Triticum aestivum Uncharacterized protein (LOC123059798) [A0A3B5Y3D7]

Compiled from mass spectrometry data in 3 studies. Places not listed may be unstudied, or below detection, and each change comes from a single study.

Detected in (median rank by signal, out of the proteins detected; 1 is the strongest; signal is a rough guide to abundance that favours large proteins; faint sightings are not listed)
wheat flour; no. 260 of 1900 (1 study)
root; no. 1300 of 6100 (1 study)
sourdough bread (microbial community with Triticum aestivum); no. 1200 of 1800 (1 study)
sourdough (microbial community with Triticum aestivum); no. 1800 of 2500 (1 study)

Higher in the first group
drought (20% PEG-6000, 8 days) vs control [leaves of hydroponically grown wheat seedlings (cultivar Leningradskaya 6)]: 3.7-fold (n=3)